# CML1 (Calmodulin-like protein 1) in Oryza sativa

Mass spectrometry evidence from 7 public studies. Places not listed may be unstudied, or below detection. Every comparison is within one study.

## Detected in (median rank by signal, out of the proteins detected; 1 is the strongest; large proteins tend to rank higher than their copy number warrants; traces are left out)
seedling; no. 1100 of 4200 (1 study)
shoot; no. 1700 of 4300 (1 study)
leaf; no. 2100 of 6200 (5 studies, 380 to 4500)
shoot (Oryza sativa with Rhizoctonia solani); no. 1800 of 4300 (1 study)

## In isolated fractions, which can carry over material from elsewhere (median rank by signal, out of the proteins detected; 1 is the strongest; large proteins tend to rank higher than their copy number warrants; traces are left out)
shoot, extracellular vesicles (Oryza sativa with Rhizoctonia solani); no. 450 of 3300 (1 study)
shoot, extracellular vesicles; no. 530 of 3900 (1 study)